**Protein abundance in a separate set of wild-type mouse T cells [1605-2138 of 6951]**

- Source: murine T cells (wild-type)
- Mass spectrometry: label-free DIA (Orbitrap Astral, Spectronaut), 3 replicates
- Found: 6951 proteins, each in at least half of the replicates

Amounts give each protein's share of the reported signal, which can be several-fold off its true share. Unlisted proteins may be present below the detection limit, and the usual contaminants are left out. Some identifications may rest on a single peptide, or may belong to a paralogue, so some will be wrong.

Gene name	Name	Amount (ppm)
Plin3	Perilipin-3	100
Lzic	Protein LZIC	100
Ndufv2	NADH dehydrogenase [ubiquinone] flavoprotein 2, mitochondrial	100
Arpc5l	Actin-related protein 2/3 complex subunit 5-like protein	100
Blmh	Bleomycin hydrolase	100
Nup98	Nuclear pore complex protein Nup98-Nup96	100
Endog	Endonuclease G, mitochondrial	100
Ndufs1	NADH-ubiquinone oxidoreductase 75 kDa subunit, mitochondrial	100
Szrd1	SUZ RNA-binding domain-containing	100
Pik3ap1	Phosphoinositide 3-kinase adapter protein 1	100
Trpv2	Transient receptor potential cation channel subfamily V member 2	100
Bdh1	D-beta-hydroxybutyrate dehydrogenase, mitochondrial	100
Rap1b	Ras-related protein Rap-1b	100
Upp1	Uridine phosphorylase 1	100
Asl	Argininosuccinate lyase	99
Ppp4c	Serine/threonine-protein phosphatase 4 catalytic subunit	99
Ctps1	CTP synthase 1	99
Pgm2	Phosphopentomutase	99
Isg20	Interferon-stimulated gene 20 kDa protein	99
Clint1	Clathrin interactor 1	99
Usp10	Ubiquitin carboxyl-terminal hydrolase 10	99
Ipo9	Importin-9	99
Vps36	Vacuolar protein-sorting-associated protein 36	98
Aatf	Protein AATF	98
Camk2g	Calcium/calmodulin-dependent protein kinase type II subunit gamma	98
Fam114a2	Protein FAM114A2	98
Plpbp	Pyridoxal phosphate homeostasis protein	98
Bcl10	B-cell lymphoma/leukemia 10	98
Rfc3	Replication factor C subunit 3	98
Mlh1	DNA mismatch repair protein Mlh1	98
B4galnt1	Beta-1,4 N-acetylgalactosaminyltransferase 1	98
Carhsp1	Calcium-regulated heat stable protein 1	98
Nubp2	Cytosolic Fe-S cluster assembly factor NUBP2	98
Tbl1x	F-box-like/WD repeat-containing protein TBL1X	98
Rcn1	Reticulocalbin-1	98
H1-4	Histone H1.4	97
Zfr	Zinc finger RNA-binding protein	97
Arpc1a	Actin-related protein 2/3 complex subunit 1A	97
Pold3	DNA polymerase delta subunit 3	97
Zc3h14	Zinc finger CCCH domain-containing protein 14	97
Rabggta	Geranylgeranyl transferase type-2 subunit alpha	97
Pycr3	Pyrroline-5-carboxylate reductase 3	97
Kif13a	Kinesin-like protein KIF13A	97
Rrp12	RRP12-like protein	97
Cbx1	Chromobox protein homolog 1	97
Nup188	Nucleoporin NUP188	97
Pmvk	Phosphomevalonate kinase	97
Ddx56	Probable ATP-dependent RNA helicase DDX56	97
Mtarc2	Mitochondrial amidoxime reducing component 2	97
Agps	Alkyldihydroxyacetonephosphate synthase, peroxisomal	97
Esyt2	Extended synaptotagmin-2	97
Arhgap45	Rho GTPase-activating protein 45	97
Smndc1	Survival of motor neuron-related-splicing factor 30	97
Isca2	Iron-sulfur cluster assembly 2 homolog, mitochondrial	97
Ap1g1	AP-1 complex subunit gamma-1	96
Pitrm1	Presequence protease, mitochondrial	96
Prps2	Ribose-phosphate pyrophosphokinase 2	96
Slc7a6	Y+L amino acid transporter 2	96
Fxr1	RNA-binding protein FXR1	96
Anxa3	Annexin A3	96
Ide	Insulin-degrading enzyme	96
Ngly1	Peptide-N(4)-(N-acetyl-beta-glucosaminyl)asparagine amidase	96
Thumpd1	THUMP domain-containing protein 1	96
Ankrd17	Ankyrin repeat domain-containing protein 17	96
Diablo	Diablo IAP-binding mitochondrial protein	96
Suz12	Polycomb protein Suz12	96
Usp47	Ubiquitin carboxyl-terminal hydrolase 47	96
Igbp1	Immunoglobulin-binding protein 1	96
Tnfrsf9	Tumor necrosis factor receptor superfamily member 9	96
Elp3	Elongator complex protein 3	96
Sting1	Stimulator of interferon genes protein	95
Glo1	Lactoylglutathione lyase	95
Cbl	E3 ubiquitin-protein ligase CBL	95
Cmtr1	Cap-specific mRNA (nucleoside-2'-O-)-methyltransferase 1	95
Gstt2	Glutathione S-transferase theta-2	95
Gimap9	GTPase IMAP family member 9	95
Aqr	RNA helicase aquarius	95
Kdm3a	Lysine-specific demethylase 3A	95
Memo1	Protein MEMO1	95
Pacs1	Phosphofurin acidic cluster sorting protein 1	94
Ccs	Copper chaperone for superoxide dismutase	94
Ptk2b	Protein-tyrosine kinase 2-beta	94
Hm13	Signal peptide peptidase	94
Cnot2	CCR4-NOT transcription complex subunit 2	94
Prpsap2	Phosphoribosyl pyrophosphate synthase-associated protein 2	94
Bcl2	Apoptosis regulator Bcl-2	94
Akap8	A-kinase anchor protein 8	94
Acsl4	Long-chain-fatty-acid--CoA ligase 4	94
Limd2	LIM domain-containing protein 2	94
Aldh7a1	Alpha-aminoadipic semialdehyde dehydrogenase	94
Nol6	Nucleolar protein 6	94
Rbm15	RNA-binding protein 15	94
Uba3	NEDD8-activating enzyme E1 catalytic subunit	93
Nit2	Omega-amidase NIT2	93
Nup37	Nucleoporin Nup37	93
Nop56	Nucleolar protein 56	93
Bag2	BAG family molecular chaperone regulator 2	93
Arih1	E3 ubiquitin-protein ligase ARIH1	93
Chchd3	MICOS complex subunit Mic19	93
Vamp8	Vesicle-associated membrane protein 8	92
Gtf2f2	General transcription factor IIF subunit 2	92
Irak4	Interleukin-1 receptor-associated kinase 4	92
Abcf2	ATP-binding cassette sub-family F member 2	92
Ifitm3	Interferon-induced transmembrane protein 3	92
Mta3	Metastasis-associated protein MTA3	92
Dtymk	Thymidylate kinase	92
Chlsn	Cholesin	92
Mfap1a/Mfap1b	Microfibrillar-associated protein 1A	92
Arrb2	Beta-arrestin-2	92
Ncbp2	Nuclear cap-binding protein subunit 2	92
Rab14	Ras-related protein Rab-14	92
Gpx4	Phospholipid hydroperoxide glutathione peroxidase GPX4	91
Vapa	Vesicle-associated membrane protein-associated protein A	91
Prkaca	cAMP-dependent protein kinase catalytic subunit alpha	91
Igf2bp3	Insulin-like growth factor 2 mRNA-binding protein 3	91
Ivd	Isovaleryl-CoA dehydrogenase, mitochondrial	91
Carm1	Histone-arginine methyltransferase CARM1	91
Sema4d	Semaphorin-4D	91
Cops6	COP9 signalosome complex subunit 6	91
Gbp6	Guanylate-binding protein 6	91
Fli1	Friend leukemia integration 1 transcription factor	91
Dnaja3	DnaJ homolog subfamily A member 3, mitochondrial	91
Mrto4	mRNA turnover protein 4 homolog	91
Cnot9	CCR4-NOT transcription complex subunit 9	91
Ncbp1	Nuclear cap-binding protein subunit 1	91
Setd3	Actin-histidine N-methyltransferase	91
Nub1	NEDD8 ultimate buster 1	91
Pip4k2a	Phosphatidylinositol 5-phosphate 4-kinase type-2 alpha	91
Nup43	Nucleoporin Nup43	91
Eif1ax	Eukaryotic translation initiation factor 1A, X-chromosomal	91
Bpnt1	3'(2'),5'-bisphosphate nucleotidase 1	91
Mpp1	55 kDa erythrocyte membrane protein	90
Mettl2	tRNA N(3)-cytidine methyltransferase METTL2	90
Snx12	Sorting nexin-12	90
Ubxn7	UBX domain-containing protein 7	90
Mapk14	Mitogen-activated protein kinase 14	90
Mcmbp	Mini-chromosome maintenance complex-binding protein	90
Grcc10	Protein C10	90
Arpp19	cAMP-regulated phosphoprotein 19	90
Arhgap30	Rho GTPase-activating protein 30	90
Pdlim2	PDZ and LIM domain protein 2	90
Nvl	Nuclear valosin-containing protein-like	90
Zc3h11a	Zinc finger CCCH domain-containing protein 11A	90
Cltb	Clathrin light chain B	90
Cwc22	Pre-mRNA-splicing factor CWC22 homolog	90
Lsm14a	Protein LSM14 homolog A	90
Tm9sf3	Transmembrane 9 superfamily member 3	90
Xpo5	Exportin-5	90
Ccdc9	Coiled-coil domain-containing protein 9	90
Ppp1r12a	Protein phosphatase 1 regulatory subunit 12A	90
Sipa1	Signal-induced proliferation-associated protein 1	90
Celf1	CUGBP Elav-like family member 1	90
Smarcd2	SWI/SNF-related matrix-associated actin-dependent regulator of chromatin subfamily D member 2	90
Kiaa0319l	Dyslexia-associated protein KIAA0319-like protein	89
Eif3m	Eukaryotic translation initiation factor 3 subunit M	89
Tnfrsf8	Tumor necrosis factor receptor superfamily member 8	89
Suclg2	Succinate--CoA ligase [GDP-forming] subunit beta, mitochondrial	89
Bcat2	Branched-chain-amino-acid aminotransferase, mitochondrial	89
Fkbp8	Peptidyl-prolyl cis-trans isomerase FKBP8	89
Brk1	Protein BRICK1	89
Pih1d1	PIH1 domain-containing protein 1	89
Chmp2b	Charged multivesicular body protein 2b	89
Niban1	Protein Niban 1	89
Ensa	Alpha-endosulfine	89
Ilk	Scaffold protein ILK	89
Rrm2	Ribonucleoside-diphosphate reductase subunit M2	89
Nat10	RNA cytidine acetyltransferase	89
Naa10	N-alpha-acetyltransferase 10	89
Smarcc2	SWI/SNF complex subunit SMARCC2	89
Mdp1	Magnesium-dependent phosphatase 1	89
Kif4	Chromosome-associated kinesin KIF4	89
Ilkap	Integrin-linked kinase-associated serine/threonine phosphatase 2C	88
Ahcyl2	Putative adenosylhomocysteinase 3	88
Ldlr	Low-density lipoprotein receptor	88
Gatad2b	Transcriptional repressor p66-beta	88
Ugdh	UDP-glucose 6-dehydrogenase	88
Gbp5	Guanylate-binding protein 5	88
Thoc1	THO complex subunit 1	88
Nle1	Notchless protein homolog 1	88
Wrnip1	ATPase WRNIP1	88
Serpinb1a	Leukocyte elastase inhibitor A	88
Gimap1	GTPase IMAP family member 1	88
Nptn	Neuroplastin	88
Mcrip1	Mapk-regulated corepressor-interacting protein 1	88
Slk	STE20-like serine/threonine-protein kinase	87
Rras	Ras-related protein R-Ras	87
Zc3h15	Zinc finger CCCH domain-containing protein 15	87
Cetn2	Centrin-2	87
Dctn3	Dynactin subunit 3	87
Brix1	Ribosome biogenesis protein BRX1 homolog	87
Lancl1	Glutathione S-transferase LANCL1	87
Snf8	Vacuolar-sorting protein SNF8	87
Aste1	Single-strand DNA endonuclease ASTE1	87
Hmgb3	High mobility group protein B3	87
Arhgap27	Rho GTPase-activating protein 27	87
Rnf2	E3 ubiquitin-protein ligase RING2	87
Qki	KH domain-containing RNA-binding protein QKI	87
Emc1	ER membrane protein complex subunit 1	87
Thop1	Thimet oligopeptidase	87
Med14	Mediator of RNA polymerase II transcription subunit 14	87
Pum2	Pumilio homolog 2	86
Hgs	Hepatocyte growth factor-regulated tyrosine kinase substrate	86
Plcg1	1-phosphatidylinositol 4,5-bisphosphate phosphodiesterase gamma-1	86
Eri1	3'-5' exoribonuclease 1	86
Timm44	Mitochondrial import inner membrane translocase subunit TIM44	86
Nt5c3b	7-methylguanosine phosphate-specific 5'-nucleotidase	86
Rabl3	Rab-like protein 3	86
Tom1	Target of Myb1 membrane trafficking protein	86
Huwe1	E3 ubiquitin-protein ligase HUWE1	86
Prc1	Protein regulator of cytokinesis 1	86
Lmna	Prelamin-A/C	86
Cul2	Cullin-2	85
Tmx1	Thioredoxin-related transmembrane protein 1	85
Cdk9	Cyclin-dependent kinase 9	85
Kat14	Cysteine-rich protein 2-binding protein	85
Cblb	E3 ubiquitin-protein ligase CBL-B	85
Ppm1b	Protein phosphatase 1B	85
Tgtp2/Tgtp1	T-cell-specific guanine nucleotide triphosphate-binding protein 2	85
Mix23	Protein MIX23	85
Smyd3	Histone-lysine N-methyltransferase SMYD3	85
Ube2v2	Ubiquitin-conjugating enzyme E2 variant 2	85
Ccna2	Cyclin-A2	85
Aifm1	Apoptosis-inducing factor 1, mitochondrial	85
G3bp2	Ras GTPase-activating protein-binding protein 2	85
Luc7l	Putative RNA-binding protein Luc7-like 1	85
Hopx	Homeodomain-only protein	85
Rabgap1l	Rab GTPase-activating protein 1-like	85
Epb41l2	Band 4.1-like protein 2	84
Babam1	BRISC and BRCA1-A complex member 1	84
Scin	Scinderin	84
Iah1	Isoamyl acetate-hydrolyzing esterase 1 homolog	84
Dohh	Deoxyhypusine hydroxylase	84
Hpcal1	Hippocalcin-like protein 1	84
Ubash3a	Ubiquitin-associated and SH3 domain-containing protein A	84
Rel	Proto-oncogene c-Rel	84
Trmt5	tRNA (guanine(37)-N(1))-methyltransferase	84
Lsm12	Protein LSM12	84
Snx1	Sorting nexin-1	84
Smarca5	SWI/SNF-related matrix-associated actin-dependent regulator of chromatin subfamily A member 5	84
Uqcrc2	Cytochrome b-c1 complex subunit 2, mitochondrial	84
Lsm5	U6 snRNA-associated Sm-like protein LSm5	84
Dnmt1	DNA (cytosine-5)-methyltransferase 1	84
Ifih1	Interferon-induced helicase C domain-containing protein 1	84
Gmppa	Mannose-1-phosphate guanylyltransferase regulatory subunit alpha	83
Ythdf2	YTH domain-containing family protein 2	83
Sec61a1	Protein transport protein Sec61 subunit alpha isoform 1	83
Npepl1	Probable aminopeptidase NPEPL1	83
Cab39	Calcium-binding protein 39	83
Mphosph10	U3 small nucleolar ribonucleoprotein protein MPP10	83
Gatad2a	Transcriptional repressor p66 alpha	83
Emd	Emerin	83
Gbp2	Guanylate-binding protein 2	83
Arl8a	ADP-ribosylation factor-like protein 8A	83
Derpc	Decreased expression in renal and prostate cancer protein	83
Cyb5r3	NADH-cytochrome b5 reductase 3	83
Lamtor5	Ragulator complex protein LAMTOR5	83
Rela	Transcription factor p65	83
Xab2	Pre-mRNA-splicing factor SYF1	83
H1-5	Histone H1.5	83
Nedd1	Protein NEDD1	82
Dynll2	Dynein light chain 2, cytoplasmic	82
Afg3l2	Mitochondrial inner membrane m-AAA protease component AFG3L2	82
Cd5	T-cell surface glycoprotein CD5	82
Pold2	DNA polymerase delta subunit 2	82
Gbp3	Guanylate-binding protein 3	82
Ccdc50	Coiled-coil domain-containing protein 50	82
Clip1	CAP-Gly domain-containing linker protein 1	82
Urod	Uroporphyrinogen decarboxylase	82
Nek7	Serine/threonine-protein kinase Nek7	82
Atp2b1	Plasma membrane calcium-transporting ATPase 1	82
Acsl5	Long-chain-fatty-acid--CoA ligase 5	82
Cpsf4	Cleavage and polyadenylation specificity factor subunit 4	82
Cstf3	Cleavage stimulation factor subunit 3	82
Dcaf7	DDB1- and CUL4-associated factor 7	82
Idh2	Isocitrate dehydrogenase [NADP], mitochondrial	82
Tmed5	Transmembrane emp24 domain-containing protein 5	82
Idh3g	Isocitrate dehydrogenase [NAD] subunit gamma 1, mitochondrial	81
Lims1	LIM and senescent cell antigen-like-containing domain protein 1	81
Psmf1	Proteasome inhibitor PI31 subunit	81
Hmbs	Porphobilinogen deaminase	81
Spag7	Sperm-associated antigen 7	81
Cycs	Cytochrome c, somatic	81
Pef1	Peflin	81
Wdr26	WD repeat-containing protein 26	81
Rab18	Ras-related protein Rab-18	81
Map2k2	Dual specificity mitogen-activated protein kinase kinase 2	81
Hmmr	Hyaluronan mediated motility receptor	81
Jund	Transcription factor JunD	81
Aak1	AP2-associated protein kinase 1	81
Rrs1	Ribosome biogenesis regulatory protein homolog	81
Atp2a3	Sarcoplasmic/endoplasmic reticulum calcium ATPase 3	81
Nudcd3	NudC domain-containing protein 3	81
Lamtor4	Ragulator complex protein LAMTOR4	81
Higd1a	HIG1 domain family member 1A, mitochondrial	81
Ppt1	Palmitoyl-protein thioesterase 1	81
Armc1	Armadillo repeat-containing protein 1	81
Idh1	Isocitrate dehydrogenase [NADP] cytoplasmic	81
Rab33b	Ras-related protein Rab-33B	80
Ccdc88b	Coiled-coil domain-containing protein 88B	80
Actr10	Actin-related protein 10	80
Vac14	Protein VAC14 homolog	80
Cyp51a1	Lanosterol 14-alpha demethylase	80
Lamtor3	Ragulator complex protein LAMTOR3	80
Eps15	Epidermal growth factor receptor substrate 15	80
Arfip1	Arfaptin-1	80
Ak4	Adenylate kinase 4, mitochondrial	80
Ago1	Protein argonaute-1	80
Smap2	Stromal membrane-associated protein 2	80
Pitpnb	Phosphatidylinositol transfer protein beta isoform	80
Nfatc1	Nuclear factor of activated T-cells, cytoplasmic 1	80
Bid	BH3-interacting domain death agonist	80
Selenoh	Selenoprotein H	80
Exoc2	Exocyst complex component 2	80
Ebna1bp2	Probable rRNA-processing protein EBP2	80
Ssr1	Translocon-associated protein subunit alpha	79
Rbm26	RNA-binding protein 26	79
Acads	Short-chain specific acyl-CoA dehydrogenase, mitochondrial	79
Tomm22	Mitochondrial import receptor subunit TOM22 homolog	79
Rnaset2a/Rnaset2b	Ribonuclease T2-A	79
Arl1	ADP-ribosylation factor-like protein 1	79
Vps25	Vacuolar protein-sorting-associated protein 25	79
Stk17b	Serine/threonine-protein kinase 17B	79
Ptpn18	Tyrosine-protein phosphatase non-receptor type 18	79
Zwint	Outer kinetochore KNL1 complex subunit ZWINT	79
Get4	Golgi to ER traffic protein 4 homolog	79
Nip7	60S ribosome subunit biogenesis protein NIP7 homolog	79
Acta1	Actin, alpha skeletal muscle	79
Mtch2	Mitochondrial carrier homolog 2	79
Suox	Sulfite oxidase, mitochondrial	79
Cnot3	CCR4-NOT transcription complex subunit 3	79
Ncbp3	Nuclear cap-binding protein subunit 3	78
Kbtbd11	Kelch repeat and BTB domain-containing protein 11	78
Alad	Delta-aminolevulinic acid dehydratase	78
Chmp1a	Charged multivesicular body protein 1a	78
Clpp	ATP-dependent Clp protease proteolytic subunit, mitochondrial	78
Plcg2	1-phosphatidylinositol 4,5-bisphosphate phosphodiesterase gamma-2	78
Gak	Cyclin-G-associated kinase	78
Gtf2b	Transcription initiation factor IIB	78
Psme3ip1	PSME3-interacting protein	78
Zw10	Centromere/kinetochore protein zw10 homolog	78
Pip4k2b	Phosphatidylinositol 5-phosphate 4-kinase type-2 beta	78
Gfm1	Elongation factor G, mitochondrial	78
Chmp5	Charged multivesicular body protein 5	78
Edc3	Enhancer of mRNA-decapping protein 3	78
Rwdd1	RWD domain-containing protein 1	78
Atg3	Ubiquitin-like-conjugating enzyme ATG3	78
Stat5a	Signal transducer and activator of transcription 5A	78
Ptrh2	Peptidyl-tRNA hydrolase 2, mitochondrial	77
Chchd2	Coiled-coil-helix-coiled-coil-helix domain-containing protein 2	77
Ppan	Suppressor of SWI4 1 homolog	77
Parp9	Protein mono-ADP-ribosyltransferase PARP9	77
Xrcc5	X-ray repair cross-complementing protein 5	77
Mtatp8	ATP synthase F(0) complex subunit 8	77
Sec61g	Protein transport protein Sec61 subunit gamma	77
Wapl	Wings apart-like protein homolog	77
Rictor	Rapamycin-insensitive companion of mTOR	77
Nup54	Nuclear pore complex protein Nup54	77
Nrdc	Nardilysin	77
Cab39l	Calcium-binding protein 39-like	77
Ap2a1	AP-2 complex subunit alpha-1	77
Fscn1	Fascin	77
Nudt2	Bis(5'-nucleosyl)-tetraphosphatase [asymmetrical]	77
Dctpp1	dCTP pyrophosphatase 1	77
Ttc27	Tetratricopeptide repeat protein 27	76
Amdhd2	N-acetylglucosamine-6-phosphate deacetylase	76
Helb	DNA helicase B	76
Papola	Poly(A) polymerase alpha	76
Edf1	Endothelial differentiation-related factor 1	76
Prkca	Protein kinase C alpha type	76
Ik	Protein Red	76
Tbl1xr1	F-box-like/WD repeat-containing protein TBL1XR1	76
Prkacb	cAMP-dependent protein kinase catalytic subunit beta	76
Galnt2	Polypeptide N-acetylgalactosaminyltransferase 2	76
Atp6v1c1	V-type proton ATPase subunit C 1	76
Pitpna	Phosphatidylinositol transfer protein alpha isoform	75
Rpap3	RNA polymerase II-associated protein 3	75
Ntmt1	N-terminal Xaa-Pro-Lys N-methyltransferase 1	75
Dad1	Dolichyl-diphosphooligosaccharide--protein glycosyltransferase subunit DAD1	75
Guk1	Guanylate kinase	75
Sema4a	Semaphorin-4A	75
Denr	Density-regulated protein	75
Ppp1r2	Protein phosphatase inhibitor 2	75
Clybl	Citramalyl-CoA lyase, mitochondrial	75
Gatd3	Glutamine amidotransferase-like class 1 domain-containing protein 3, mitochondrial	75
Rnaseh2a	Ribonuclease H2 subunit A	75
Ptpn2	Tyrosine-protein phosphatase non-receptor type 2	75
Tbl3	Transducin beta-like protein 3	75
Crot	Peroxisomal carnitine O-octanoyltransferase	75
Eef1e1	Eukaryotic translation elongation factor 1 epsilon-1	75
Rbm10	RNA-binding protein 10	74
Carnmt1	Carnosine N-methyltransferase	74
Pygm	Glycogen phosphorylase, muscle form	74
Acad9	Complex I assembly factor ACAD9, mitochondrial	74
Pin4	Peptidyl-prolyl cis-trans isomerase NIMA-interacting 4	74
Arid1a	AT-rich interactive domain-containing protein 1A	74
Satb1	DNA-binding protein SATB1	74
Mrpl3	Large ribosomal subunit protein uL3m	74
Selenof	Selenoprotein F	74
Metap1	Methionine aminopeptidase 1	74
Nt5dc1	5'-nucleotidase domain-containing protein 1	74
Bysl	Bystin	74
Atxn10	Ataxin-10	74
Ppp2ca	Serine/threonine-protein phosphatase 2A catalytic subunit alpha isoform	74
Necap2	Adaptin ear-binding coat-associated protein 2	74
Ykt6	Synaptobrevin homolog YKT6	73
Elac2	Zinc phosphodiesterase ELAC protein 2	73
Larp4b	La-related protein 4B	73
Gemin5	Gem-associated protein 5	73
Mlkl	Mixed lineage kinase domain-like protein	73
Cpsf1	Cleavage and polyadenylation specificity factor subunit 1	73
Cdk11b	Cyclin-dependent kinase 11B	73
Setd7	Histone-lysine N-methyltransferase SETD7	73
Mcts1	Malignant T-cell-amplified sequence 1	73
Lrpap1	Alpha-2-macroglobulin receptor-associated protein	73
Psd4	PH and SEC7 domain-containing protein 4	73
Eif2b4	Translation initiation factor eIF2B subunit delta	73
Noc2l	Nucleolar complex protein 2 homolog	73
Fkbp15	FK506-binding protein 15	73
Gdi1	Rab GDP dissociation inhibitor alpha	73
Peak1	Inactive tyrosine-protein kinase PEAK1	73
Wdhd1	WD repeat and HMG-box DNA-binding protein 1	73
Ftsj3	pre-rRNA 2'-O-ribose RNA methyltransferase FTSJ3	73
Eml4	Echinoderm microtubule-associated protein-like 4	73
Rbm27	RNA-binding protein 27	73
QNG1	Queuosine 5'-phosphate N-glycosylase/hydrolase	73
Gabpa	GA-binding protein alpha chain	73
Prkcq	Protein kinase C theta type	73
Vps28	Vacuolar protein sorting-associated protein 28 homolog	73
Adi1	Acireductone dioxygenase	73
Add1	Alpha-adducin	72
Tomm40	Mitochondrial import receptor subunit TOM40 homolog	72
Fnta	Protein farnesyltransferase/geranylgeranyltransferase type-1 subunit alpha	72
Rad23a	UV excision repair protein RAD23 homolog A	72
Exoc4	Exocyst complex component 4	72
Eea1	Early endosome antigen 1	72
Pwp2	Periodic tryptophan protein 2 homolog	72
Ech1	Delta(3,5)-Delta(2,4)-dienoyl-CoA isomerase, mitochondrial	72
Ubl4a	Ubiquitin-like protein 4A	72
Tjap1	Tight junction-associated protein 1	72
Sacm1l	Phosphatidylinositol-3-phosphatase SAC1	72
Ptpn11	Tyrosine-protein phosphatase non-receptor type 11	72
Wdr75	WD repeat-containing protein 75	72
Gls	Glutaminase kidney isoform, mitochondrial	72
Adprh	ADP-ribosylhydrolase ARH1	72
Magt1	Dolichyl-diphosphooligosaccharide--protein glycosyltransferase subunit MAGT1	71
Rnf213	E3 ubiquitin-protein ligase RNF213	71
Kif15	Kinesin-like protein KIF15	71
Ttc1	Tetratricopeptide repeat protein 1	71
Chm	Rab proteins geranylgeranyltransferase component A 1	71
Cyth1	Cytohesin-1	71
Ptpn7	Tyrosine-protein phosphatase non-receptor type 7	71
Gnai3	Guanine nucleotide-binding protein G(i) subunit alpha-3	71
Ttn	Titin	71
Mpst	3-mercaptopyruvate sulfurtransferase	71
Nck1	SH2/SH3 adapter protein Nck1	71
Efl1	Elongation factor-like GTPase 1	71
Cntrl	Centriolin	71
Sec61a2	Protein transport protein Sec61 subunit alpha isoform 2	71
Nsdhl	Sterol-4-alpha-carboxylate 3-dehydrogenase, decarboxylating	71
Cyria	CYFIP-related Rac1 interactor A	71
Nop16	Nucleolar protein 16	71
Alcam	CD166 antigen	71
Acy1	Aminoacylase-1	70
Thyn1	Thymocyte nuclear protein 1	70
Rnf40	E3 ubiquitin-protein ligase BRE1B	70
Asf1b	Histone chaperone ASF1B	70
Tsr1	Pre-rRNA-processing protein TSR1 homolog	70
Ngdn	Neuroguidin	70
Slc25a11	Mitochondrial 2-oxoglutarate/malate carrier protein	70
Ptgr3	Prostaglandin reductase-3	70
Glb1	Beta-galactosidase	70
Mob4	MOB-like protein phocein	70
Cox6b1	Cytochrome c oxidase subunit 6B1	70
Polr2d	DNA-directed RNA polymerase II subunit RPB4	70
Fdx1	Adrenodoxin, mitochondrial	70
Gpd1l	Glycerol-3-phosphate dehydrogenase 1-like protein	70
Nop10	H/ACA ribonucleoprotein complex subunit 3	70
Ehd1	EH domain-containing protein 1	70
Ktn1	Kinectin	70
Cog4	Conserved oligomeric Golgi complex subunit 4	70
Hip1r	Huntingtin-interacting protein 1-related protein	70
Trmt1	tRNA (guanine(26)-N(2))-dimethyltransferase	70
Htatsf1	17S U2 SnRNP complex component HTATSF1	70
Gfpt1	Glutamine--fructose-6-phosphate aminotransferase [isomerizing] 1	70
Utp3	Something about silencing protein 10	70
Nudt9	ADP-ribose pyrophosphatase, mitochondrial	70
Emc2	ER membrane protein complex subunit 2	69
Osgep	tRNA N6-adenosine threonylcarbamoyltransferase	69
Dgka	Diacylglycerol kinase alpha	69
Nfyc	Nuclear transcription factor Y subunit gamma	69
Wdr3	WD repeat-containing protein 3	69
Enoph1	Enolase-phosphatase E1	69
Tnpo3	Transportin-3	69
Pgam5	Serine/threonine-protein phosphatase PGAM5, mitochondrial	69
Ubtf	Nucleolar transcription factor 1	69
Dcaf8	DDB1- and CUL4-associated factor 8	69
Shcbp1	SHC SH2 domain-binding protein 1	69
Stag2	Cohesin subunit SA-2	69
Spout1	28S rRNA (uridine-N(3))-methyltransferase	69
Gsk3a	Glycogen synthase kinase-3 alpha	69
Dnajc10	DnaJ homolog subfamily C member 10	69
Dctn1	Dynactin subunit 1	69
Rab5a	Ras-related protein Rab-5A	69
Herc4	Probable E3 ubiquitin-protein ligase HERC4	69
Tmem109	Voltage-gated monoatomic cation channel TMEM109	69
Stub1	E3 ubiquitin-protein ligase CHIP	68
Mphosph6	M-phase phosphoprotein 6	68
Srek1	Splicing regulatory glutamine/lysine-rich protein 1	68
Rbbp5	Retinoblastoma-binding protein 5	68
Nelfe	Negative elongation factor E	68
Dnm1	Dynamin-1	68
Virma	Protein virilizer homolog	68
P4ha2	Prolyl 4-hydroxylase subunit alpha-2	68
Sec16a	Protein transport protein Sec16A	68
Skic2	Superkiller complex protein 2	68
Dhrs1	Dehydrogenase/reductase SDR family member 1	68
Marcksl1	MARCKS-related protein	68
Gys1	Glycogen [starch] synthase, muscle	68
Eipr1	EARP and GARP complex-interacting protein 1	68
Klc2	Kinesin light chain 2	68
Cdkn2aipnl	CDKN2AIP N-terminal-like protein	68
Gcat	2-amino-3-ketobutyrate coenzyme A ligase, mitochondrial	68
Itgb1	Integrin beta-1	67
Gsdmd	Gasdermin-D	67
Snap23	Synaptosomal-associated protein 23	67
Map2k6	Dual specificity mitogen-activated protein kinase kinase 6	67
Rnaseh2b	Ribonuclease H2 subunit B	67
Creld2	Protein disulfide isomerase Creld2	67
Scly	Selenocysteine lyase	67
Dpf2	Zinc finger protein ubi-d4	67
Flot1	Flotillin-1	67
Rdh11	Retinol dehydrogenase 11	67
Abraxas2	BRISC complex subunit Abraxas 2	67
Padi2	Protein-arginine deiminase type-2	67